**Homo sapiens OSBPL2 – Oxysterol-binding protein-related protein 2 (entries 1 to 159 of 318)**

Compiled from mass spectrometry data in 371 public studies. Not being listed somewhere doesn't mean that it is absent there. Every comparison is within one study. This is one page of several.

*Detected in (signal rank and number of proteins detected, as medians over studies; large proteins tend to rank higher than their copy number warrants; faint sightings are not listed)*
* organotypic epidermis [no. 1400 of 6700 (1 study)]
* low-grade serous ovarian cancer cells [no. 1300 of 3400 (1 study)]
* sputum [no. 1100 of 2600 (1 study)]
* SCaBER cells [no. 1700 of 5400 (1 study)]
* NCI-H660 cells [no. 2300 of 9500 (1 study)]
* dentate gyrus [no. 1700 of 4900 (1 study)]
* K029A cells [no. 2000 of 6300 (1 study)]
* GSC456 glioblastoma stem cells [no. 2200 of 7000 (1 study)]
* OECM-1 cells [no. 2200 of 6700 (1 study)]
* interventricular septum [no. 2100 of 5400 (1 study)]
* T47D cells [no. 2200 of 5900 (3 studies, 2100 to 3500)]
* cultured breast cell line [no. 2400 of 6900 (1 study)]
* MCF-7 cells [no. 2300 of 6400 (17 studies, middle half 2200 to 3400)]
* Calu-3 cells (Homo sapiens with Severe acute respiratory syndrome coronavirus 2) [no. 2500 of 7400 (4 studies, 2300 to 4000)]
* cerebellum [no. 1800 of 3700 (5 studies, 1500 to 2300)]
* prefrontal cortex [no. 2800 of 8500 (1 study)]
* QBI-293 cells [no. 2500 of 7000 (1 study)]
* esophagus [no. 2300 of 6000 (1 study)]
* iPSC-derived dopaminergic neurons [no. 2900 of 8800 (1 study)]
* BT-549 cells [no. 2600 of 7000 (3 studies, 1700 to 4200)]
* KM12C cells [no. 2500 of 6800 (1 study)]
* mammary epithelial and breast cancer cell lines [no. 2000 of 4300 (1 study)]
* MNT-1 cells [no. 2500 of 5800 (2 studies, 2300 to 2600)]
* temporal cortex [no. 2400 of 5300 (1 study)]
* iPSC-derived neuronal cells [no. 2800 of 7600 (1 study)]
* HCC1937 cells [no. 2100 of 4100 (1 study)]
* iPSC-derived cortical neurons [no. 2300 of 4600 (1 study)]
* BT-20 cells [no. 3100 of 8100 (1 study)]
* iPSC-derived neural cells [no. 3100 of 8300 (1 study)]
* AML cells [no. 2800 of 6600 (1 study)]
* pancreatic neuroendocrine neoplasm [no. 2900 of 7000 (1 study)]
* substantia nigra [no. 2500 of 5000 (2 studies, 2200 to 2700)]
* NCI-H929 cells [no. 3200 of 8500 (1 study)]
* cerebral cortex [no. 2600 of 5600 (3 studies, 1800 to 3700)]
* skin organoid epidermis [no. 2900 of 7100 (1 study)]
* RKO cells [no. 2900 of 7000 (5 studies, 1700 to 4900)]
* SW1463 cells [no. 3300 of 8600 (1 study)]
* AGS cells [no. 2600 of 5300 (3 studies, 2500 to 2600)]
* Caco-2 cells [no. 2600 of 5200 (5 studies, 1400 to 3200)]
* intestinal epithelial cell monolayers [no. 2600 of 5500 (1 study)]
* temporal lobe [no. 2200 of 3800 (1 study)]
* colorectal cancer organoids [no. 2800 of 6300 (2 studies, 2700 to 2900)]
* UPMD2 cells [no. 2000 of 3200 (1 study)]
* blood neutrophils [no. 2300 of 4000 (7 studies, 1400 to 2600)]
* platelets [no. 2200 of 3500 (4 studies, 1800 to 2600)]
* MCF7-TR cells [no. 2000 of 3100 (1 study)]
* Hs 578T cells [no. 2700 of 5500 (1 study)]
* intestinal organoid monolayers (Homo sapiens with microbial community) [no. 3000 of 6300 (1 study)]
* neutrophils [no. 2100 of 3200 (3 studies, 1700 to 2100)]
* PC-3 cells [no. 3100 of 6900 (5 studies, 2300 to 5000)]
* telencephalic organoids [no. 2900 of 5900 (1 study)]
* frontal cortex [no. 2400 of 3900 (4 studies, 1900 to 2800)]
* stratum corneum [no. 2200 of 3500 (1 study)]
* brain [no. 2700 of 4900 (4 studies, 1600 to 4000)]
* perirhinal cortex [no. 2700 of 4900 (1 study)]
* Calu-3 cells [no. 3300 of 7400 (2 studies, 2600 to 4100)]
* urothelial tumor cells [no. 2300 of 3700 (1 study)]
* MFM223 and MDA-MB-231 cells [no. 3200 of 6900 (1 study)]
* white matter [no. 2800 of 5200 (2 studies, 2400 to 3200)]
* skin fibroblasts [no. 3300 of 7300 (2 studies, 2900 to 3800)]
* pancreatic tumor [no. 3600 of 8200 (2 studies, 3200 to 3900)]
* LS1034 cells [no. 3500 of 7900 (1 study)]
* THP-1 macrophages [no. 3300 of 7100 (1 study)]
* LM2 cells [no. 3400 of 7400 (1 study)]
* exocrine pancreas [no. 3300 of 6700 (1 study)]
* GP2d cells [no. 3100 of 6200 (1 study)]
* brainstem [no. 2500 of 4000 (1 study)]
* neurons [no. 3000 of 5800 (1 study)]
* olfactory bulb [no. 2300 of 3300 (1 study)]
* NCI-H1568 cells [no. 3400 of 7200 (1 study)]
* PSN1 cells [no. 3800 of 8900 (1 study)]
* JJN-3 cells [no. 3700 of 8400 (1 study)]
* double-positive cells [no. 3100 of 5800 (1 study)]
* bronchial epithelial cells (Homo sapiens with Severe acute respiratory syndrome coronavirus 2) [no. 3000 of 5400 (1 study)]
* induced neurons [no. 3500 of 7600 (3 studies, 3400 to 5700)]
* lung [no. 4000 of 9800 (2 studies, 3500 to 4600)]
* COR-L24 cells [no. 3800 of 8500 (1 study)]
* mesangial cells [no. 3400 of 6800 (1 study)]
* urothelial tumoroids [no. 2500 of 3800 (1 study)]
* RC-K8 cells [no. 3600 of 7800 (1 study)]
* LX-2 cells [no. 3500 of 7300 (2 studies, 3300 to 3700)]
* kidney tubular epithelial cells [no. 4000 of 9200 (1 study)]
* trophectoderm-like cells [no. 3900 of 8600 (1 study)]
* cervical squamous cell carcinoma cells [no. 3400 of 6300 (1 study)]
* SW480 cells [no. 3800 of 7900 (5 studies, 3000 to 4000)]
* KM12SM cells [no. 3500 of 6700 (1 study)]
* hippocampus [no. 3000 of 5000 (2 studies, 2700 to 3400)]
* brain organoids (Homo sapiens with Oropouche virus) [no. 3100 of 5200 (1 study)]
* H441 cells [no. 3700 of 7700 (2 studies, 3300 to 4200)]
* THP-1 macrophages (Homo sapiens with Vaccinia virus) [no. 3600 of 7200 (1 study)]
* cortical organoids [no. 3000 of 4900 (3 studies, 2300 to 3200)]
* SK-MEL-28 cells [no. 4400 of 11000 (1 study)]
* MRC-5 cells [no. 3300 of 5900 (1 study)]
* LNCaP cells [no. 4000 of 8800 (1 study)]
* bronchial epithelial cells (Homo sapiens with Severe acute respiratory syndrome-related coronavirus) [no. 3200 of 5400 (1 study)]
* HCCLM3 cells [no. 3300 of 5800 (1 study)]
* head and neck squamous cell carcinoma tumor [no. 4100 of 9200 (1 study)]
* cerebral organoids [no. 3600 of 6800 (5 studies, 3100 to 4100)]
* Flp-In T-REx 293 cells [no. 4000 of 8300 (1 study)]
* jejunal enteroids [no. 3600 of 6700 (1 study)]
* MDA-MB-468 cells [no. 4100 of 8800 (2 studies, 3600 to 4500)]
* entorhinal cortex [no. 3000 of 4800 (1 study)]
* metastatic pancreatic ductal adenocarcinoma tumor [no. 3700 of 7000 (1 study)]
* VCaP cells [no. 3500 of 6300 (2 studies, 3200 to 3700)]
* iPSC-derived midbrain dopaminergic neurons [no. 3600 of 6800 (2 studies, 3100 to 4200)]
* iPSC-derived neurons [no. 3800 of 7500 (4 studies, 3600 to 4900)]
* embryoid bodies [no. 3800 of 7200 (1 study)]
* NCI-H2030 cells [no. 3500 of 6200 (1 study)]
* BT-474 cells [no. 3500 of 6100 (3 studies, 1700 to 4800)]
* U2OS cells [no. 4000 of 8000 (4 studies, 3700 to 5300)]
* urothelial cells (Homo sapiens with BK polyomavirus) [no. 3900 of 7500 (1 study)]
* Merkel cell carcinoma xenograft tumor (Homo sapiens with Mus musculus) [no. 4600 of 11000 (1 study)]
* MCF7 and T47D cells [no. 3900 of 7400 (1 study)]
* synovial membrane [no. 3800 of 7000 (1 study)]
* SNU-387 cells [no. 3600 of 6300 (2 studies, 3100 to 4100)]
* SaOS-2 cells [no. 3800 of 7000 (1 study)]
* tumor [no. 3600 of 6200 (1 study)]
* SW620 cells [no. 3900 of 7300 (2 studies, 3700 to 4000)]
* luminal progenitor cells [no. 3500 of 5800 (1 study)]
* iPSC-derived microglia [no. 3700 of 6700 (2 studies, 3000 to 4500)]
* KYSE-270 cells [no. 4100 of 8300 (1 study)]
* liver spheroids [no. 3500 of 5900 (1 study)]
* SNU-C5 cells (Homo sapiens with Escherichia coli) [no. 4400 of 9100 (1 study)]
* peripheral blood mononuclear cells [no. 3600 of 6100 (2 studies, 3100 to 4000)]
* MEL202 R625G-DEG cells [no. 4100 of 7900 (1 study)]
* MRC-5 cells (Homo sapiens with Simian adenovirus Y25 with Severe acute respiratory syndrome coronavirus 2) [no. 3500 of 5900 (1 study)]
* HT-29 cells [no. 4200 of 8300 (4 studies, 2600 to 5200)]
* enteroids [no. 3600 of 6300 (1 study)]
* ovarian clear cell carcinoma cells [no. 3600 of 6100 (1 study)]
* high-grade glioma [no. 3100 of 4600 (1 study)]
* T24 cells [no. 4000 of 7700 (2 studies, 3300 to 4800)]
* HepAD38 cells [no. 3000 of 4400 (1 study)]
* ARPE-19 cells [no. 4200 of 8300 (1 study)]
* SNU-C5 cells [no. 4100 of 8000 (1 study)]
* HMy2.C1R cells [no. 4100 of 7700 (1 study)]
* foreskin fibroblasts [no. 3900 of 7200 (1 study)]
* Caco-2 cells (Homo sapiens with Severe acute respiratory syndrome coronavirus 2) [no. 3300 of 5200 (3 studies, 3100 to 3600)]
* NB1 cells [no. 4200 of 8300 (2 studies, 3500 to 4900)]
* placenta barrier model [no. 3900 of 7000 (1 study)]
* CA1 region of hippocampus [no. 3400 of 5300 (1 study)]
* urothelial cells [no. 4000 of 7500 (1 study)]
* U251 cells [no. 3800 of 6600 (2 studies, 3400 to 4200)]
* bronchial epithelial cells [no. 3500 of 5500 (1 study)]
* SW1990 cells [no. 4000 of 7000 (1 study)]
* medulloblastoma tumor [no. 4300 of 8300 (1 study)]
* OVCAR-3 cells [no. 4400 of 8700 (2 studies, 3700 to 5200)]
* NIH:OVCAR-3 cells [no. 3400 of 4900 (1 study)]
* HaCaT cells [no. 4400 of 8400 (3 studies, 3900 to 5600)]
* liver metastasis [no. 4000 of 7000 (1 study)]
* mammary xenograft tumor (Homo sapiens with Mus musculus) [no. 4300 of 8100 (1 study)]
* pancreatic islets [no. 3700 of 5800 (2 studies, 3200 to 4100)]
* KURAMOCHI cells [no. 3400 of 5100 (1 study)]
* pleura [no. 3600 of 5500 (1 study)]
* THP-1 cells [no. 3700 of 5900 (1 study)]
* cardiac organoids [no. 4000 of 6600 (1 study)]
* HEK293 Flp-In cells [no. 4500 of 8400 (1 study)]
* induced hepatocytes [no. 3800 of 5900 (1 study)]
* iPSC-derived midbrain progenitor cells [no. 4000 of 6700 (1 study)]
* HepG2 cells [no. 4500 of 8200 (8 studies, middle half 4300 to 4900)]